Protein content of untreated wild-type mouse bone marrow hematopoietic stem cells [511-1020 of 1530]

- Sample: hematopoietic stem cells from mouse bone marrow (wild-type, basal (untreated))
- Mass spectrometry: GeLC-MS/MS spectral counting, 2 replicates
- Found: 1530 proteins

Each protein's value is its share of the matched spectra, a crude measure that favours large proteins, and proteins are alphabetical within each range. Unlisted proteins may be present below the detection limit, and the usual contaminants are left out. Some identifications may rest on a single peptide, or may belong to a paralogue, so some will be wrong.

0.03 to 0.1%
Gene	Protein
Acadm	Medium-chain specific acyl-CoA dehydrogenase, mitochondrial
Acsf2	Medium-chain acyl-CoA ligase ACSF2, mitochondrial
Ada	Adenosine deaminase
Adss1	Adenylosuccinate synthetase isozyme 1
Adss2	Adenylosuccinate synthetase isozyme 2
Ahsa1	Activator of 90 kDa heat shock protein ATPase homolog 1
Aimp1	Aminoacyl tRNA synthase complex-interacting multifunctional protein 1
Ankrd13a	Ankyrin repeat domain-containing protein 13A
Anxa2	Annexin A2
Anxa7	Annexin A7
Ap1b1	AP-1 complex subunit beta-1
Api5	Apoptosis inhibitor 5
Arcn1	Coatomer subunit delta
Arf1	ADP-ribosylation factor 1
Arhgap45	Rho GTPase-activating protein 45
Arpc1b	Actin-related protein 2/3 complex subunit 1B
As3mt	Arsenite methyltransferase
Atox1	Copper transport protein ATOX1
Atp1a1	Sodium/potassium-transporting ATPase subunit alpha-1
Atp5me	ATP synthase F(0) complex subunit e, mitochondrial
Basp1	Brain acid soluble protein 1
Bcap31	B-cell receptor-associated protein 31
Bclaf1	Bcl-2-associated transcription factor 1
Calu	Calumenin
Capns1	Calpain small subunit 1
Cbr1	Carbonyl reductase [NADPH] 1
Cdc42	Cell division control protein 42 homolog
Cdk6	Cyclin-dependent kinase 6
Cetn2	Centrin-2
Chchd2	Coiled-coil-helix-coiled-coil-helix domain-containing protein 2
Chmp4b	Charged multivesicular body protein 4b
Ckap4	Cytoskeleton-associated protein 4
Clint1	Clathrin interactor 1
Cnbp	CCHC-type zinc finger nucleic acid binding protein
Copz1	Coatomer subunit zeta-1
Cox5a	Cytochrome c oxidase subunit 5A, mitochondrial
Cox7a2	Cytochrome c oxidase subunit 7A2, mitochondrial
Cpne1	Copine-1
Cpsf6	Cleavage and polyadenylation specificity factor subunit 6
Crk	Adapter molecule crk
Crkl	Crk-like protein
Cs	Citrate synthase, mitochondrial
Cse1l	Exportin-2
Csnk2a1	Casein kinase II subunit alpha
Cstf2	Cleavage stimulation factor subunit 2
Ctbp1	C-terminal-binding protein 1
Ctcf	Transcriptional repressor CTCF
Ctsz	Cathepsin Z
Dazap1	DAZ-associated protein 1
Ddost	Dolichyl-diphosphooligosaccharide--protein glycosyltransferase 48 kDa subunit
Ddt	D-dopachrome decarboxylase
Ddx1	ATP-dependent RNA helicase DDX1
Ddx46	Probable ATP-dependent RNA helicase DDX46
Dhx15	ATP-dependent RNA helicase DHX15
Dlat	Dihydrolipoyllysine-residue acetyltransferase component of pyruvate dehydrogenase complex, mitochondrial
Dnajc2	DnaJ homolog subfamily C member 2
Dnajc9	DnaJ homolog subfamily C member 9
Dnm1l	Dynamin-1-like protein
Dpf2	Zinc finger protein ubi-d4
Dync1h1	Cytoplasmic dynein 1 heavy chain 1
Echs1	Enoyl-CoA hydratase, mitochondrial
Efhd2	EF-hand domain-containing protein D2
Eif1	Eukaryotic translation initiation factor 1
Eif1b	Eukaryotic translation initiation factor 1b
Eif2s2	Eukaryotic translation initiation factor 2 subunit 2
Eif3c	Eukaryotic translation initiation factor 3 subunit C
Eif3h	Eukaryotic translation initiation factor 3 subunit H
Eif3j1	Eukaryotic translation initiation factor 3 subunit J-A
Eif4g1	Eukaryotic translation initiation factor 4 gamma 1
Eif4h	Eukaryotic translation initiation factor 4H
Eif6	Eukaryotic translation initiation factor 6
Elob	Elongin-B
Emd	Emerin
Eps15l1	Epidermal growth factor receptor substrate 15-like 1
Epx	Eosinophil peroxidase
Erap1	Endoplasmic reticulum aminopeptidase 1
Erh	Enhancer of rudimentary homolog
Erlin2	Erlin-2
Erp44	Endoplasmic reticulum resident protein 44
Esyt1	Extended synaptotagmin-1
Ezr	Ezrin
F2	Prothrombin
Fabp5	Fatty acid-binding protein 5
Fadd	FAS-associated death domain protein
Fam49b	Protein FAM49B
Farsa	Phenylalanine--tRNA ligase alpha subunit
Fbln1	Fibulin-1
Fip1l1	Pre-mRNA 3'-end-processing factor FIP1
Fis1	Mitochondrial fission 1 protein
Fkbp1a	Peptidyl-prolyl cis-trans isomerase FKBP1A
Fkbp3	Peptidyl-prolyl cis-trans isomerase FKBP3
Fnbp1	Formin-binding protein 1
Fnta	Protein farnesyltransferase/geranylgeranyltransferase type-1 subunit alpha
Gaa	Lysosomal alpha-glucosidase
Gmfb	Glia maturation factor beta
Gmfg	Glia maturation factor gamma
Got1	Aspartate aminotransferase, cytoplasmic
Grb2	Growth factor receptor-bound protein 2
Gtf2f1	General transcription factor IIF subunit 1
Gyg1	Glycogenin-1
H3c1	Histone H3.1
Hadhb	Trifunctional enzyme subunit beta, mitochondrial
Hcfc1	Host cell factor 1
Hdhd2	Haloacid dehalogenase-like hydrolase domain-containing protein 2
Hint1	Adenosine 5'-monophosphoramidase HINT1
Hmga1	High mobility group protein HMG-I/HMG-Y
Hmgb3	High mobility group protein B3
Hmgn2	Non-histone chromosomal protein HMG-17
Hnrnph2	Heterogeneous nuclear ribonucleoprotein H2
Hnrnpll	Heterogeneous nuclear ribonucleoprotein L-like
Ighm	Immunoglobulin heavy constant mu
Ilf3	Interleukin enhancer-binding factor 3
Impdh2	Inosine-5'-monophosphate dehydrogenase 2
Itgb1	Integrin beta-1
Ivd	Isovaleryl-CoA dehydrogenase, mitochondrial
Kars1	Lysine--tRNA ligase
Larp7	La-related protein 7
Lasp1	LIM and SH3 domain protein 1
Lbr	Delta(14)-sterol reductase LBR
Ldhb	L-lactate dehydrogenase B chain
Lonp1	Lon protease homolog, mitochondrial
Lrrc59	Leucine-rich repeat-containing protein 59
Lsm8	U6 snRNA-associated Sm-like protein LSm8
Luc7l2	Putative RNA-binding protein Luc7-like 2
Lum	Lumican
Manf	Mesencephalic astrocyte-derived neurotrophic factor
Map4	Microtubule-associated protein 4
Marcks	Myristoylated alanine-rich C-kinase substrate
Mbd3	Methyl-CpG-binding domain protein 3
Mcm5	DNA replication licensing factor MCM5
Mdp1	Magnesium-dependent phosphatase 1
Mecp2	Methyl-CpG-binding protein 2
Metap2	Methionine aminopeptidase 2
Mpz	Myelin protein P0
Mri1	Methylthioribose-1-phosphate isomerase
Mrpl12	Large ribosomal subunit protein bL12m
Msh2	DNA mismatch repair protein Msh2
Msi2	RNA-binding protein Musashi homolog 2
Mta2	Metastasis-associated protein MTA2
Mtap	S-methyl-5'-thioadenosine phosphorylase
Mthfd1	C-1-tetrahydrofolate synthase, cytoplasmic
Mthfd1l	Monofunctional C1-tetrahydrofolate synthase, mitochondrial
Mtpn	Myotrophin
Naxe	NAD(P)H-hydrate epimerase
Ndufa10	NADH dehydrogenase [ubiquinone] 1 alpha subcomplex subunit 10, mitochondrial
Ndufa4	Cytochrome c oxidase subunit NDUFA4
Ndufs8	NADH dehydrogenase [ubiquinone] iron-sulfur protein 8, mitochondrial
Nedd4	E3 ubiquitin-protein ligase NEDD4
Nherf1	Na(+)/H(+) exchange regulatory cofactor NHE-RF1
Nhp2	H/ACA ribonucleoprotein complex subunit 2
Nit2	Omega-amidase NIT2
Nme1	Nucleoside diphosphate kinase A
Nmral1	NmrA-like family domain-containing protein 1
Nolc1	Nucleolar and coiled-body phosphoprotein 1
Npm3	Nucleoplasmin-3
Nt5c	5'(3')-deoxyribonucleotidase, cytosolic type
Oat	Ornithine aminotransferase, mitochondrial
Ogdh	2-oxoglutarate dehydrogenase complex component E1
Ola1	Obg-like ATPase 1
Pafah1b2	Platelet-activating factor acetylhydrolase IB subunit alpha2
Pck2	Phosphoenolpyruvate carboxykinase [GTP], mitochondrial
Pdap1	28 kDa heat- and acid-stable phosphoprotein
Pdcd4	Programmed cell death protein 4
Pdcd5	Programmed cell death protein 5
Pdlim1	PDZ and LIM domain protein 1
Pfas	Phosphoribosylformylglycinamidine synthase
Pfdn5	Prefoldin subunit 5
Pgm1	Phosphoglucomutase-1
Pgrmc1	Membrane-associated progesterone receptor component 1
Phpt1	14 kDa phosphohistidine phosphatase
Plcg2	1-phosphatidylinositol 4,5-bisphosphate phosphodiesterase gamma-2
Pnn	Pinin
Por	NADPH--cytochrome P450 reductase
Ppid	Peptidyl-prolyl cis-trans isomerase D
Ppm1g	Protein phosphatase 1G
Prep	Prolyl endopeptidase
Prkar2b	cAMP-dependent protein kinase type II-beta regulatory subunit
Prps2	Ribose-phosphate pyrophosphokinase 2
Psma1	Proteasome subunit alpha type-1
Psma4	Proteasome subunit alpha type-4
Psma7	Proteasome subunit alpha type-7
Psmb10	Proteasome subunit beta type-10
Psmb2	Proteasome subunit beta type-2
Psmb3	Proteasome subunit beta type-3
Psmb9	Proteasome subunit beta type-9
Psmc1	26S proteasome regulatory subunit 4
Psmc2	26S proteasome regulatory subunit 7
Psmc4	26S proteasome regulatory subunit 6B
Psmd4	26S proteasome non-ATPase regulatory subunit 4
Pspc1	Paraspeckle component 1
Ptprc	Receptor-type tyrosine-protein phosphatase C
Pura	Transcriptional activator protein Pur-alpha
Purb	Transcriptional regulator protein Pur-beta
Pycr2	Pyrroline-5-carboxylate reductase 2
Q9D937	Uncharacterized protein C11orf98 homolog
Rab5c	Ras-related protein Rab-5C
Rac2	Ras-related C3 botulinum toxin substrate 2
Rad21	Double-strand-break repair protein rad21 homolog
Ranbp3	Ran-binding protein 3
Rbm25	RNA-binding protein 25
Rcor1	REST corepressor 1
Rdx	Radixin
Rhoa	Transforming protein RhoA
Rnps1	RNA-binding protein with serine-rich domain 1
Rpia	Ribose-5-phosphate isomerase
Rpl10	Large ribosomal subunit protein uL16
Rpl10a	Large ribosomal subunit protein uL1
Rpl11	Large ribosomal subunit protein uL5
Rpl19	Large ribosomal subunit protein eL19
Rpl28	Large ribosomal subunit protein eL28
Rpl31	Large ribosomal subunit protein eL31
Rpl35	Large ribosomal subunit protein uL29
Rpl38	Large ribosomal subunit protein eL38
Rpl5	Large ribosomal subunit protein uL18
Rps11	Small ribosomal subunit protein uS17
Rps13	Small ribosomal subunit protein uS15
Rps23	Small ribosomal subunit protein uS12
Rps26	Small ribosomal subunit protein eS26
Rps28	Small ribosomal subunit protein eS28
Rps4x	Small ribosomal subunit protein eS4
Rps5	Small ribosomal subunit protein uS7
Rtcb	RNA-splicing ligase RtcB homolog
Sarnp	SAP domain-containing ribonucleoprotein
Sart1	U4/U6.U5 tri-snRNP-associated protein 1
Scrn2	Secernin-2
Sec13	Protein SEC13 homolog
Sec22b	Vesicle-trafficking protein SEC22b
Septin2	Septin-2
Septin9	Septin-9
Serpinf1	Pigment epithelium-derived factor
Sf3b4	Splicing factor 3B subunit 4
Siglec1	Sialoadhesin
Skp1	S-phase kinase-associated protein 1
Smarca4	SWI/SNF-related matrix-associated actin-dependent regulator of chromatin subfamily A member 4
Smarcc1	SWI/SNF complex subunit SMARCC1
Smarcc2	SWI/SNF complex subunit SMARCC2
Snrpa	U1 small nuclear ribonucleoprotein A
Snrpa1	U2 small nuclear ribonucleoprotein A'
Snrpd1	Small nuclear ribonucleoprotein Sm D1
Snrpn	Small nuclear ribonucleoprotein-associated protein N
Snu13	NHP2-like protein 1
Snw1	SNW domain-containing protein 1
Sod2	Superoxide dismutase [Mn], mitochondrial
Son	Protein SON
Sord	Sorbitol dehydrogenase
Spag7	Sperm-associated antigen 7
Spr	Sepiapterin reductase
Sptbn1	Spectrin beta chain, non-erythrocytic 1
Sri	Sorcin
Srm	Spermidine synthase
Srrt	Serrate RNA effector molecule homolog
Srsf3	Serine/arginine-rich splicing factor 3
Srsf5	Serine/arginine-rich splicing factor 5
Srsf6	Serine/arginine-rich splicing factor 6
Ssr1	Translocon-associated protein subunit alpha
Ssr4	Translocon-associated protein subunit delta
Stat5a	Signal transducer and activator of transcription 5A
Sub1	Activated RNA polymerase II transcriptional coactivator p15
Suclg1	Succinate--CoA ligase [ADP/GDP-forming] subunit alpha, mitochondrial
Supt16h	FACT complex subunit SPT16
Tbca	Tubulin-specific chaperone A
Tbl1xr1	F-box-like/WD repeat-containing protein TBL1XR1
Tgm2	Protein-glutamine gamma-glutamyltransferase 2
Tgtp1	T-cell-specific guanine nucleotide triphosphate-binding protein 1
Thumpd1	THUMP domain-containing protein 1
Timm13	Mitochondrial import inner membrane translocase subunit Tim13
Timm8a1	Mitochondrial import inner membrane translocase subunit Tim8 A
Top1	DNA topoisomerase 1
Tpd52	Tumor protein D52
Tpd52l2	Tumor protein D54
Tpt1	Translationally-controlled tumor protein
Trmt112	Multifunctional methyltransferase subunit TRM112-like protein
Tsnax	Translin-associated protein X
Txn	Thioredoxin
Txndc17	Thioredoxin domain-containing protein 17
Uap1l1	UDP-N-acetylhexosamine pyrophosphorylase-like protein 1
Uba2	SUMO-activating enzyme subunit 2
Ubqln1	Ubiquilin-1
Ubtf	Nucleolar transcription factor 1
Uchl3	Ubiquitin carboxyl-terminal hydrolase isozyme L3
Uggt1	UDP-glucose:glycoprotein glucosyltransferase 1
Umps	Uridine 5'-monophosphate synthase
Uqcrb	Cytochrome b-c1 complex subunit 7
Vars1	Valine--tRNA ligase
Vdac3	Non-selective voltage-gated ion channel VDAC3
Wdr61	WD repeat-containing protein 61
Xpo1	Exportin-1
Zyx	Zyxin

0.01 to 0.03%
Gene	Name
Abcf1	ATP-binding cassette sub-family F member 1
Abhd14b	Putative protein-lysine deacylase ABHD14B
Acot7	Cytosolic acyl coenzyme A thioester hydrolase
Actn1	Alpha-actinin-1
Actr1b	Beta-centractin
Actr2	Actin-related protein 2
Adgrg1	Adhesion G-protein coupled receptor G1
Ak1	Adenylate kinase isoenzyme 1
Ak3	GTP:AMP phosphotransferase AK3, mitochondrial
Akap8	A-kinase anchor protein 8
Aldh9a1	4-trimethylaminobutyraldehyde dehydrogenase
Apeh	Acylamino-acid-releasing enzyme
Arf5	ADP-ribosylation factor 5
Arhgef1	Rho guanine nucleotide exchange factor 1
Arpc3	Actin-related protein 2/3 complex subunit 3
Arpc4	Actin-related protein 2/3 complex subunit 4
Asrgl1	Isoaspartyl peptidase/L-asparaginase
Atp5f1d	ATP synthase F(1) complex subunit delta, mitochondrial
Atp6v1g1	V-type proton ATPase subunit G 1
Bcl2l13	Bcl-2-like protein 13
Blmh	Bleomycin hydrolase
Bub3	Mitotic checkpoint protein BUB3
Cbfb	Core-binding factor subunit beta
Ccar1	Cell division cycle and apoptosis regulator protein 1
Cd34	Hematopoietic progenitor cell antigen CD34
Cd44	CD44 antigen
Cdv3	Protein CDV3
Celf2	CUGBP Elav-like family member 2
Cfdp1	Craniofacial development protein 1
Clns1a	Methylosome subunit pICln
Cnpy2	Protein canopy homolog 2
Commd9	COMM domain-containing protein 9
Comp	Cartilage oligomeric matrix protein
Comt	Catechol O-methyltransferase
Cope	Coatomer subunit epsilon
Coro1b	Coronin-1B
Cpne2	Copine-2
Cpq	Carboxypeptidase Q
Creg1	Protein CREG1
Crlf3	Cytokine receptor-like factor 3
Cyb5a	Cytochrome b5
Ddah2	Putative hydrolase DDAH2
Ddx6	Probable ATP-dependent RNA helicase DDX6
Dguok	Deoxyguanosine kinase, mitochondrial
Dnajb11	DnaJ homolog subfamily B member 11
Dsp	Desmoplakin
Dstn	Destrin
Dync1i2	Cytoplasmic dynein 1 intermediate chain 2
Ear2	Eosinophil cationic protein 2
Ech1	Delta(3,5)-Delta(2,4)-dienoyl-CoA isomerase, mitochondrial
Eci1	Enoyl-CoA delta isomerase 1, mitochondrial
Eif3a	Eukaryotic translation initiation factor 3 subunit A
Eif3k	Eukaryotic translation initiation factor 3 subunit K
Eif3l	Eukaryotic translation initiation factor 3 subunit L
Eif4e	Eukaryotic translation initiation factor 4E
Eif5	Eukaryotic translation initiation factor 5
Elmo1	Engulfment and cell motility protein 1
Eloc	Elongin-C
Eprs1	Bifunctional glutamate/proline--tRNA ligase
Etv6	Transcription factor ETV6
F5	Coagulation factor V
Farsb	Phenylalanine--tRNA ligase beta subunit
Fn1	Fibronectin
Ftsj3	pre-rRNA 2'-O-ribose RNA methyltransferase FTSJ3
G3bp2	Ras GTPase-activating protein-binding protein 2
G6pdx	Glucose-6-phosphate 1-dehydrogenase X
Galm	Galactose mutarotase
Gar1	H/ACA ribonucleoprotein complex subunit 1
Gars1	Glycine--tRNA ligase
Gatad2b	Transcriptional repressor p66-beta
Gatd3	Glutamine amidotransferase-like class 1 domain-containing protein 3, mitochondrial
Gdi1	Rab GDP dissociation inhibitor alpha
Glb1	Beta-galactosidase
Glyr1	Cytokine-like nuclear factor N-PAC
Gnb2	Guanine nucleotide-binding protein G(I)/G(S)/G(T) subunit beta-2
Gpd2	Glycerol-3-phosphate dehydrogenase, mitochondrial
Grn	Progranulin
Grpel1	GrpE protein homolog 1, mitochondrial
Grwd1	Glutamate-rich WD repeat-containing protein 1
Gtf2i	General transcription factor II-I
Hdac1	Histone deacetylase 1
Hdlbp	Vigilin
Hmox2	Heme oxygenase 2
Htatsf1	17S U2 SnRNP complex component HTATSF1
Htra2	Serine protease HTRA2, mitochondrial
Ide	Insulin-degrading enzyme
Ighg2b	Immunoglobulin heavy constant gamma 2B
Igkc	Immunoglobulin kappa constant
Impa2	Inositol monophosphatase 2
Ipo7	Importin-7
Isoc2a	Isochorismatase domain-containing protein 2A
Itpa	Inosine triphosphate pyrophosphatase
Jup	Junction plakoglobin
Kctd12	BTB/POZ domain-containing protein KCTD12
Kpna3	Importin subunit alpha-4
Lgals9	Galectin-9
Lsm2	U6 snRNA-associated Sm-like protein LSm2
Lsm3	U6 snRNA-associated Sm-like protein LSm3
Luc7l	Putative RNA-binding protein Luc7-like 1
Lxn	Latexin
Lyar	Cell growth-regulating nucleolar protein
Lyz2	Lysozyme C-2
Lzic	Protein LZIC
Mad2l1	Mitotic spindle assembly checkpoint protein MAD2A
Magoh	Protein mago nashi homolog
Man2b1	Lysosomal alpha-mannosidase
Mapre1	Microtubule-associated protein RP/EB family member 1
Mat2a	S-adenosylmethionine synthase isoform type-2
Mbp	Myelin basic protein
Mfap1a	Microfibrillar-associated protein 1A
Mlec	Malectin
Mndal	Myeloid cell nuclear differentiation antigen-like protein
Mpst	3-mercaptopyruvate sulfurtransferase
Msh6	DNA mismatch repair protein Msh6
Msra	Mitochondrial peptide methionine sulfoxide reductase
Mtdh	Protein LYRIC
Mvp	Major vault protein
Myg1	MYG1 exonuclease
Nans	N-acetylneuraminate-9-phosphate synthase
Napa	Alpha-soluble NSF attachment protein
Ndufab1	Acyl carrier protein, mitochondrial
Nop2	28S rRNA (cytosine-C(5))-methyltransferase
Npl	N-acetylneuraminate lyase
Nsun2	RNA cytosine C(5)-methyltransferase NSUN2
Nudcd2	NudC domain-containing protein 2
Nudt21	Cleavage and polyadenylation specificity factor subunit 5
Nup133	Nuclear pore complex protein Nup133
Nup62	Nuclear pore glycoprotein p62
Nup98	Nuclear pore complex protein Nup98-Nup96
Nutf2	Nuclear transport factor 2
Pabpn1	Polyadenylate-binding protein 2
Padi4	Protein-arginine deiminase type-4
Pafah1b3	Platelet-activating factor acetylhydrolase IB subunit alpha1
Paics	Bifunctional phosphoribosylaminoimidazole carboxylase/phosphoribosylaminoimidazole succinocarboxamide synthetase
Parvg	Gamma-parvin
Pbdc1	Protein PBDC1
Pcbp2	Poly(rC)-binding protein 2
Pcca	Propionyl-CoA carboxylase alpha chain, mitochondrial
Pcmt1	Protein-L-isoaspartate(D-aspartate) O-methyltransferase
Pcnp	PEST proteolytic signal-containing nuclear protein
Pdcd10	Programmed cell death protein 10
Pdcd6	Programmed cell death protein 6
Pdcd6ip	Programmed cell death 6-interacting protein
Pdhx	Pyruvate dehydrogenase protein X component, mitochondrial
Pds5a	Sister chromatid cohesion protein PDS5 homolog A
Pgm2	Phosphopentomutase
Pitpna	Phosphatidylinositol transfer protein alpha isoform
Pml	Protein PML
Polr1c	DNA-directed RNA polymerases I and III subunit RPAC1
Polr2c	DNA-directed RNA polymerase II subunit RPB3
Polr2e	DNA-directed RNA polymerases I, II, and III subunit RPABC1
Ppp1r9b	Neurabin-2
Prpf31	U4/U6 small nuclear ribonucleoprotein Prp31
Prpf8	Pre-mRNA-processing-splicing factor 8
Prrc1	Protein PRRC1
Prrc2c	Protein PRRC2C
Psmb1	Proteasome subunit beta type-1
Psmc6	26S proteasome regulatory subunit 10B
Psmd1	26S proteasome non-ATPase regulatory subunit 1
Psmd11	26S proteasome non-ATPase regulatory subunit 11
Psmd13	26S proteasome non-ATPase regulatory subunit 13
Psmd14	26S proteasome non-ATPase regulatory subunit 14
Ptpa	Serine/threonine-protein phosphatase 2A activator
Rab14	Ras-related protein Rab-14
Rab1b	Ras-related protein Rab-1B
Rangap1	Ran GTPase-activating protein 1
Rap1b	Ras-related protein Rap-1b
Rassf2	Ras association domain-containing protein 2
Rbm14	RNA-binding protein 14
Rbm15	RNA-binding protein 15
Rbpms	RNA-binding protein with multiple splicing
Rnaseh2a	Ribonuclease H2 subunit A
Rpl18a	Large ribosomal subunit protein eL20
Rpl24	Large ribosomal subunit protein eL24
Rpl26	Large ribosomal subunit protein uL24
Rpl29	Large ribosomal subunit protein eL29
Rpl32	Large ribosomal subunit protein eL32
Rsu1	Ras suppressor protein 1
Sash3	SAM and SH3 domain-containing protein 3
Scp2	Non-specific lipid-transfer protein
Selenof	Selenoprotein F
Septin1	Septin-1
Sfxn3	Sideroflexin-3
Sh3gl1	Endophilin-A2
Shmt1	Serine hydroxymethyltransferase, cytosolic
Slc25a11	Mitochondrial 2-oxoglutarate/malate carrier protein
Slc25a12	Calcium-binding mitochondrial carrier protein Aralar1
Slc25a3	Phosphate carrier protein, mitochondrial
Sltm	SAFB-like transcription modulator
Smap	Small acidic protein
Smarcb1	SWI/SNF-related matrix-associated actin-dependent regulator of chromatin subfamily B member 1
Smpdl3a	Cyclic GMP-AMP phosphodiesterase SMPDL3A
Snrpc	U1 small nuclear ribonucleoprotein C
Snx2	Sorting nexin-2
Srek1	Splicing regulatory glutamine/lysine-rich protein 1
Srsf10	Serine/arginine-rich splicing factor 10
Ssbp1	Single-stranded DNA-binding protein, mitochondrial
Sucla2	Succinate--CoA ligase [ADP-forming] subunit beta, mitochondrial
Sugt1	Protein SGT1 homolog
Supt6h	Transcription elongation factor SPT6
Tcea1	Transcription elongation factor A protein 1
Tf	Serotransferrin
Thop1	Thimet oligopeptidase
Timm44	Mitochondrial import inner membrane translocase subunit TIM44
Timm9	Mitochondrial import inner membrane translocase subunit Tim9
Tmed2	Transmembrane emp24 domain-containing protein 2
Tmed9	Transmembrane emp24 domain-containing protein 9
Tom1	Target of Myb1 membrane trafficking protein
Tomm70	Mitochondrial import receptor subunit TOM70
Tsn	Translin
Ttc38	Tetratricopeptide repeat protein 38
Txndc12	Thioredoxin domain-containing protein 12
Ube2v2	Ubiquitin-conjugating enzyme E2 variant 2
Ubqln2	Ubiquilin-2
Ubqln4	Ubiquilin-4
Uchl5	Ubiquitin carboxyl-terminal hydrolase isozyme L5
Uqcrfs1	Cytochrome b-c1 complex subunit Rieske, mitochondrial
Usp14	Ubiquitin carboxyl-terminal hydrolase 14
Vcl	Vinculin
Wdr12	Ribosome biogenesis protein WDR12
Wdr5	WD repeat-containing protein 5
Xrcc6	X-ray repair cross-complementing protein 6